Title: Zea mays LOC100274607 Beta-galactosidase

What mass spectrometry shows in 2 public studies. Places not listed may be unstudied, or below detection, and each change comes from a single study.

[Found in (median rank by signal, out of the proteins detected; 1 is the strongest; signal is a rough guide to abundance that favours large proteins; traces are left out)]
root [no. 780 of 3100 (2 studies, 550 to 1000)]
leaf [no. 960 of 1500 (1 study)]

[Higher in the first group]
live vs autoclaved Andropogon inoculum, both under drought, in roots of greenhouse-grown maize plants inoculated with Andropogon virginicus soil rhizobiota: 1.7x (n=3)

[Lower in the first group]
PEG osmotic stress vs control in sensitive line, in leaves of popcorn maize seedlings of the osmotic-sensitive inbred line 1877-3: 2x (n=3)